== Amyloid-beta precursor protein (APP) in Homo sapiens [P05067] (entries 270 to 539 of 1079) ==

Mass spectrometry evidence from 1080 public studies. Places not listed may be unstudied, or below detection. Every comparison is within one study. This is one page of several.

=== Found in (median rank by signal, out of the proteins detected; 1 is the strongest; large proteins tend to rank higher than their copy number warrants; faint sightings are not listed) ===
- embryoid bodies; #2300 of 7200 (1 study)
- cerebellar cortex; #1000 of 1500 (1 study)
- Huh-7 Lunet cells; #1400 of 2700 (1 study)
- Capan-2 cells; #1300 of 2400 (3 studies, 940 to 2100)
- mesenchymal stem cells; #1900 of 4800 (2 studies, 1500 to 2200)
- Mast97 cells; #2500 of 8700 (1 study)
- A673 cells; #2100 of 5900 (2 studies, 1300 to 2900)
- A549 cells (Homo sapiens with Simian adenovirus Y25 with Severe acute respiratory syndrome coronavirus 2); #2200 of 6400 (1 study)
- cancer-associated fibroblasts; #2300 of 6700 (2 studies, 1300 to 3200)
- GP2d cells; #2200 of 6200 (1 study)
- BT12 cells; #1300 of 2400 (1 study)
- HCT-15 cells; #2100 of 5900 (2 studies, 1700 to 2500)
- thoracic aorta; #2300 of 6800 (1 study)
- MKN45 cells; #1400 of 2400 (1 study)
- iPSC-derived midbrain dopaminergic neurons; #2300 of 6800 (2 studies, 940 to 3600)
- BE(2)-C cells; #2000 of 5400 (2 studies, 1900 to 2200)
- intestinal epithelial cell monolayers; #2100 of 5500 (1 study)
- LP-1 cells; #2500 of 8100 (1 study)
- differentiated neurons; #1600 of 3200 (1 study)
- MDA-MB-231 cells; #2000 of 4900 (27 studies, middle half 1600 to 2600)
- NB1 cells; #2600 of 8300 (2 studies, 1600 to 3500)
- SW620 cells; #2300 of 6700 (4 studies, 1600 to 4300)
- HMC3 cells; #2500 of 8100 (2 studies, 2100 to 2900)
- MCF7 and T47D cells; #2400 of 7400 (1 study)
- kidney tubulointerstitium; #2300 of 6800 (1 study)
- PANC-1 cells; #2400 of 7200 (4 studies, 1700 to 4000)
- AsPC-1 cells; #1800 of 4000 (3 studies, 1300 to 2000)
- jejunal enteroids; #2300 of 6700 (1 study)
- ReN-derived astrocytes; #1400 of 2300 (1 study)
- skull; #1800 of 4200 (2 studies, 1300 to 2400)
- epidermis; #1200 of 1900 (1 study)
- KG-1 cells; #2200 of 6000 (1 study)
- stem cell-derived cardiomyocyte aggregates; #1800 of 4000 (1 study)
- HT-1080 cells; #2600 of 8200 (3 studies, 2100 to 2700)
- pancreatic neuroendocrine neoplasm; #2400 of 7000 (1 study)
- lung; #2500 of 7300 (4 studies, 2000 to 3900)
- Merkel cell carcinoma xenograft tumor (Homo sapiens with Mus musculus); #3000 of 11000 (1 study)
- GAMG cells; #2400 of 7000 (2 studies, 2300 to 2500)
- KCNR cells; #2700 of 8700 (1 study)
- SK-OV-3 cells; #1800 of 3900 (5 studies, 540 to 2900)
- ovarian carcinoma; #1900 of 4400 (1 study)
- VCaP cells; #2300 of 6300 (2 studies, 1700 to 2900)
- ChiPS4 cells; #1800 of 3900 (1 study)
- giant cell tumor of bone cells; #2500 of 7000 (1 study)
- HBEC3-KT cells; #2000 of 4600 (1 study)
- KM12 cells; #2200 of 5500 (2 studies)
- SaOS-2 cells; #2500 of 7000 (1 study)
- sperm; #2000 of 4500 (4 studies, 1200 to 3200)
- NCI-H2030 cells; #2200 of 5600 (2 studies, 1600 to 2800)
- EA.hy926 cells; #2600 of 7900 (2 studies, 2100 to 3100)
- 293T cells; #2200 of 5400 (2 studies, 870 to 3500)
- HFF-1 cells (Homo sapiens with Human betaherpesvirus 5); #2100 of 5100 (1 study)
- metastatic tumor; #1400 of 2100 (1 study)
- CuFi-5 cells; #1800 of 3700 (1 study)
- iPSC-derived cardiac cells; #2500 of 6800 (1 study)
- Huh7 cells (Homo sapiens with SARS coronavirus); #2400 of 6500 (1 study)
- fibroblasts (Homo sapiens with Murine respirovirus); #2500 of 7300 (1 study)
- LX-2 cells; #2500 of 7300 (2 studies, 2100 to 3000)
- SK-BR-3 cells; #2200 of 5700 (2 studies, 2000 to 2400)
- U2OS cells; #2500 of 7000 (10 studies, middle half 2000 to 2900)
- soleus muscle; #2300 of 5800 (1 study)
- T24 cells; #2600 of 7700 (2 studies, 2200 to 3100)
- BT40 cells; #2000 of 4600 (1 study)
- glomerulus; #1300 of 1900 (1 study)
- kidney; #1900 of 3900 (3 studies, 1300 to 2400)
- pluripotent stem cells; #2300 of 5600 (1 study)
- T-REx-293 cells; #2500 of 7100 (2 studies, 2300 to 2800)
- DKFZ-BT66 cells; #2300 of 5700 (1 study)
- trophectoderm-like cells; #2800 of 8600 (1 study)
- cortical neurons; #1400 of 2200 (1 study)
- HPAF-II cells; #1900 of 3800 (2 studies, 1700 to 2100)
- bile duct; #2100 of 4600 (1 study)
- bronchoalveolar lavage fluid; #1400 of 2000 (1 study)
- AGS cells; #2200 of 5300 (3 studies, 2000 to 3200)
- HFFF-TERT fibroblasts (Homo sapiens with Human betaherpesvirus 5); #2600 of 7000 (2 studies, 1000 to 4100)
- HepG2 cells; #2600 of 7000 (14 studies, middle half 2100 to 3400)
- brain organoids (Homo sapiens with Oropouche virus); #2200 of 5200 (1 study)
- PSN1 cells; #2900 of 8900 (1 study)
- right atrium; #2200 of 5200 (2 studies, 1800 to 2700)
- KM12L4a cells; #2300 of 5600 (1 study)
- melanoma; #2700 of 7400 (2 studies, 1300 to 4000)
- KURAMOCHI cells; #2200 of 5100 (1 study)
- OE19 cells; #1800 of 3200 (1 study)
- myospheres; #1600 of 2500 (1 study)
- HFFF-TERT fibroblasts; #2600 of 6900 (2 studies, 2200 to 3000)
- LNCaP cells; #2400 of 6000 (7 studies, 1500 to 3800)
- EGI-1 cells; #2400 of 5800 (1 study)
- EBC-1 cells; #2200 of 5000 (2 studies, 1800 to 2700)
- HFFF-TERT fibroblasts (Homo sapiens with Vaccinia virus); #2600 of 6900 (2 studies, 2100 to 3200)
- meibomian gland carcinoma cells; #1900 of 3800 (1 study)
- A549 cells (Homo sapiens with Severe acute respiratory syndrome coronavirus 2); #2100 of 4500 (3 studies, 1900 to 2700)
- telencephalic organoids; #2400 of 5900 (1 study)
- HFF-1 cells (Homo sapiens with Monkeypox virus); #1700 of 3000 (1 study)
- 786-O cells; #1500 of 2200 (1 study)
- iPSC-derived cardiomyocytes; #2500 of 6300 (4 studies, 1600 to 3200)
- KYSE-270 cells; #2900 of 8300 (1 study)
- H9 embryonic stem cells; #2200 of 4600 (1 study)
- oral squamous cell carcinoma; #2200 of 4600 (1 study)
- tumor; #2500 of 6200 (1 study)
- H1299 cells; #2800 of 7500 (2 studies, 1100 to 4500)
- K029A cells; #2600 of 6300 (1 study)
- myoblasts; #1900 of 3400 (1 study)
- 2102Ep cells; #1800 of 3200 (1 study)
- prostate cancer organoids; #2800 of 7100 (1 study)
- BeWo b30 cells; #2100 of 4000 (1 study)
- iPSC-derived midbrain progenitor cells; #2700 of 6700 (1 study)
- 92-1 cells; #1800 of 2900 (1 study)
- pelvis bone marrow; #2400 of 5500 (1 study)
- H1975 cells; #1800 of 3000 (1 study)
- myoblasts (Homo sapiens with Zika virus); #1900 of 3300 (1 study)
- MCF-7 cells; #2800 of 7200 (13 studies, middle half 2400 to 4000)
- pericytes; #2700 of 6500 (1 study)
- neural stem cells; #3100 of 8400 (2 studies, 2900 to 3200)
- podocytes; #1800 of 2900 (1 study)
- IMR-32 cells; #1900 of 3200 (1 study)
- SCC-25 cells; #1900 of 3300 (1 study)
- HFF-1 cells; #2300 of 4700 (4 studies, 1800 to 2800)
- olfactory bulb; #1900 of 3300 (1 study)
- HCT116 cells; #2800 of 6700 (19 studies, middle half 2200 to 3600)
- THP-1 cells; #2600 of 6100 (9 studies, middle half 2000 to 3200)
- A549-ACE2 cells; #2600 of 5700 (3 studies, 1100 to 3100)
- cervical squamous cell carcinoma cells; #2700 of 6300 (1 study)
- SH-SY5Y cells; #3000 of 7500 (11 studies, middle half 2400 to 3700)
- Caki-1 cells; #2000 of 3400 (1 study)
- WI-38 cells; #1700 of 2500 (1 study)
- MCF10A cells; #2700 of 6300 (7 studies, 1800 to 3100)
- H460 cells; #1900 of 3000 (1 study)
- liver metastasis; #2900 of 7000 (1 study)
- skull bone marrow; #2300 of 4300 (1 study)
- hESC-derived organoids; #2900 of 7200 (1 study)
- N/TERT keratinocytes; #2400 of 4700 (1 study)
- kidney organoids; #2200 of 3800 (2 studies, 1800 to 2500)
- bone marrow mesenchymal stem cells; #2900 of 7100 (1 study)
- SW1463 cells; #3200 of 8600 (1 study)
- HT-29 cells; #3000 of 7500 (5 studies, 2100 to 4700)
- brainstem; #2200 of 4000 (1 study)
- left ventricle; #2600 of 5600 (4 studies, 2400 to 3400)
- germinal vesicle oocytes; #2700 of 6000 (1 study)
- LS180 cells; #3700 of 11000 (1 study)
- Caco-2 cells (Homo sapiens with Severe acute respiratory syndrome coronavirus 2); #2500 of 5200 (3 studies, 2500 to 3200)
- colon; #2300 of 4400 (6 studies, 650 to 3300)
- low-density neutrophils; #2000 of 3200 (1 study)
- NCI-H929 cells; #3300 of 8500 (1 study)
- A549 cells; #2800 of 6500 (24 studies, middle half 2100 to 3700)
- DLD-1 cells; #2400 of 4600 (7 studies, 1400 to 3000)
- MAST109 cells; #3300 of 8700 (1 study)
- prostate tumor orthograft (Homo sapiens with Mus musculus); #1900 of 3000 (1 study)
- IMR-90 cells; #3100 of 7500 (1 study)
- hepatocyte spheroids; #2100 of 3400 (2 studies, 1700 to 2400)
- OKF6/TERT1 cells; #2300 of 4100 (1 study)
- heart left ventricle; #2900 of 6800 (2 studies, 2300 to 3600)
- HGEK-16 gingival keratinocytes (Homo sapiens with Aggregatibacter aphrophilus with Aggregatibacter actinomycetemcomitans); #2100 of 3300 (1 study)
- iris; #1900 of 2800 (1 study)
- HaCaT cells; #3300 of 8400 (3 studies, 3000 to 5300)
- vertebra bone marrow; #2700 of 5400 (1 study)
- frontal lobe; #2000 of 2900 (1 study)
- KGN cells; #2500 of 4600 (2 studies, 1500 to 3400)
- MRC-5 cells; #2800 of 5900 (1 study)
- right atrial appendage; #2300 of 3900 (1 study)
- LM3 cells; #2700 of 5300 (1 study)
- colorectal tumor; #2900 of 6100 (3 studies, 2700 to 3500)
- HAP1 cells; #3100 of 7100 (10 studies, middle half 2400 to 3500)
- OCI-AML5 cells; #2900 of 5900 (1 study)
- olfactory mucosa; #2200 of 3300 (1 study)
- ERα-CALUX cells; #2600 of 4700 (1 study)
- RPE1 cells; #2700 of 5100 (2 studies, 2300 to 3000)
- SCC61 cells; #2200 of 3300 (1 study)
- urothelial tumor cells; #2300 of 3700 (1 study)
- olfactory neuroepithelial cells; #2000 of 2900 (1 study)
- muscle-tendon tissue; #2100 of 3000 (1 study)
- bone marrow mesenchymal stromal cells; #2900 of 5800 (1 study)
- pancreatic tumor; #3400 of 8200 (2 studies, 3200 to 3700)
- HEK293 cells; #3100 of 6800 (36 studies, middle half 2100 to 3400)
- HFFF-TERT fibroblasts (Homo sapiens with human cytomegalovirus); #2900 of 5800 (1 study)
- SW480 and SW620 cells; #2300 of 3700 (1 study)
- myotubes; #2300 of 3700 (2 studies, 1600 to 3000)
- neurons; #2900 of 5800 (1 study)
- UPMD2 cells; #2200 of 3200 (1 study)
- HGEK-16 gingival keratinocytes; #2100 of 3100 (1 study)
- HEK293 Flp-In cells; #3500 of 8400 (1 study)
- blood neutrophils; #2300 of 3700 (6 studies, 1800 to 3100)
- colon mucosa; #2600 of 4600 (2 studies, 2100 to 3100)
- AC16 cells; #3100 of 6500 (2 studies, 2600 to 3600)
- SK-N-BE(2) cells; #3100 of 6600 (2 studies, 1800 to 4400)
- pheochromocytoma cells; #2300 of 3600 (1 study)
- cholangiocytes; #3300 of 7500 (1 study)
- Huh7 cells (Homo sapiens with Severe acute respiratory syndrome coronavirus 2); #3000 of 5900 (2 studies, 2800 to 3200)
- HK-2 cells (Homo sapiens with Severe acute respiratory syndrome coronavirus 2); #2600 of 4300 (1 study)
- 22Rv1 cells; #3200 of 6700 (3 studies, 2900 to 5000)
- A375 cells; #3100 of 6400 (6 studies, 690 to 4300)
- naive pluripotent stem cells; #2600 of 4300 (1 study)
- HFFF2 cells (Homo sapiens with Human betaherpesvirus 5); #3200 of 6800 (1 study)
- SK-N-SH cells (Homo sapiens with Severe acute respiratory syndrome coronavirus 2); #2700 of 4600 (1 study)
- SK-HEP-1 cells; #2400 of 3600 (1 study)
- ovarian tumor; #3400 of 7300 (3 studies, 2000 to 3400)
- CD4+ T cells; #3400 of 7700 (1 study)
- interventricular septum; #2900 of 5400 (1 study)
- left atrium; #2900 of 5300 (1 study)
- myocardium; #3100 of 6000 (1 study)
- KBM-7 cells; #3500 of 7500 (1 study)
- 293T cells (Homo sapiens with Severe acute respiratory syndrome coronavirus 2); #3500 of 7600 (1 study)
- SUM159PT cells; #3200 of 6400 (3 studies, 2900 to 3900)
- skin; #2800 of 5000 (2 studies, 2700 to 3000)
- MRC-5 cells (Homo sapiens with Simian adenovirus Y25 with Severe acute respiratory syndrome coronavirus 2); #3100 of 5900 (1 study)
- BT-474 cells; #3100 of 5800 (4 studies, 2600 to 3800)
- skin organoid epidermis; #3400 of 7100 (1 study)
- OECM-1 cells; #3300 of 6700 (1 study)
- liver; #3200 of 6300 (2 studies, 1800 to 4700)
- monocyte-derived macrophages; #3000 of 5500 (2 studies, 3000 to 3100)
- BLM cells; #3600 of 7700 (1 study)
- skin tumor; #3300 of 6500 (1 study)
- T47D cells; #3100 of 5700 (4 studies, 2200 to 3900)
- stratum corneum; #2500 of 3500 (1 study)
- MNT-1 cells; #2500 of 3600 (1 study)
- cardiac organoids; #3000 of 5200 (2 studies, 2600 to 3400)
- synovial membrane; #3500 of 7000 (1 study)
- D283 Med cells; #4100 of 9600 (1 study)
- HPNE cells; #2900 of 4900 (1 study)
- neutrophils; #3000 of 5000 (1 study)
- pancreas; #3400 of 6400 (2 studies, 3100 to 3600)
- OPM-2 cells; #3800 of 8100 (1 study)
- aortic smooth muscle cells; #3100 of 5300 (1 study)
- A2780 cells; #3700 of 7600 (2 studies, 2800 to 4600)
- testis; #3200 of 5700 (1 study)
- TIG-3 cells; #3500 of 6700 (1 study)
- MEG-01 cells; #3700 of 7300 (2 studies, 3000 to 4300)
- adrenal gland; #3600 of 6900 (2 studies, 3200 to 4000)
- aortic valve; #2700 of 3800 (1 study)
- kidney cortex; #3400 of 6200 (1 study)
- vertebra; #3300 of 5700 (1 study)
- AC16 cells (Homo sapiens with Severe acute respiratory syndrome coronavirus 2); #2900 of 4400 (1 study)
- HCC1937 cells; #2800 of 4100 (1 study)
- DAOY cells; #3700 of 7000 (1 study)
- double-positive cells; #3300 of 5800 (1 study)
- LS1034 cells; #3900 of 7900 (1 study)
- mammary epithelial and breast cancer cell lines; #2900 of 4300 (1 study)
- intracellular in epithelial cells (Pseudomonas aeruginosa with Homo sapiens); #2900 of 4200 (1 study)
- colorectal adenoma; #3200 of 5200 (2 studies, 2900 to 3500)
- breast tumor; #3100 of 4600 (3 studies, 2200 to 3700)
- NALM-6 cells; #4100 of 8100 (1 study)
- neural progenitor cells; #3900 of 7300 (3 studies, 2300 to 4100)
- A549-ACE2 cells (Homo sapiens with Severe acute respiratory syndrome coronavirus 2); #3400 of 5700 (3 studies, 1300 to 3600)
- pancreatic stellate cells; #3000 of 4200 (1 study)
- HEK293T cells; #3700 of 6700 (22 studies, middle half 2600 to 4100)
- pancreatic islets; #3100 of 4700 (3 studies, 1800 to 4100)
- PL-21 cells; #3500 of 5700 (1 study)
- intestinal organoid monolayers (Homo sapiens with microbial community); #3600 of 6300 (1 study)
- glioma stem cells; #4200 of 8500 (2 studies, 3300 to 5100)
- A1847 cells; #3000 of 4400 (1 study)
- dental pulp stem cells; #3000 of 4400 (1 study)
- bladder cancer cell lines; #3200 of 4900 (1 study)
- fibroblasts (Homo sapiens with human cytomegalovirus); #3800 of 6600 (1 study)
- A549 cells (Homo sapiens with Human adenovirus C serotype 5); #3500 of 5600 (1 study)
- pelvis; #3400 of 5400 (1 study)
- liver spheroids; #3600 of 5900 (1 study)
- SCaBER cells; #3400 of 5400 (1 study)
- UM-UC-3 cells; #3300 of 5200 (1 study)
- MDA-MB-231-LM2 cells; #3500 of 5600 (1 study)
- LPS141 cells; #3800 of 6600 (1 study)
- IGROV1 cells; #3400 of 5200 (1 study)
- cultured breast cell line; #3900 of 6900 (1 study)
- HMy2.C1R cells; #4100 of 7700 (1 study)
- 143B cells; #3200 of 4500 (1 study)
- Huh7 cells (Homo sapiens with MERS coronavirus); #4000 of 6900 (1 study)
- colon goblet cells; #4000 of 6800 (1 study)
- A431 cells; #4300 of 8000 (2 studies, 4100 to 4500)
- lung tumor; #4000 of 6800 (2 studies, 3200 to 4700)
- NIH:OVCAR-3 cells; #3400 of 4900 (1 study)
- exocrine pancreas; #3700 of 5800 (2 studies, 3200 to 4200)
- synovial fibroblasts; #3800 of 6000 (1 study)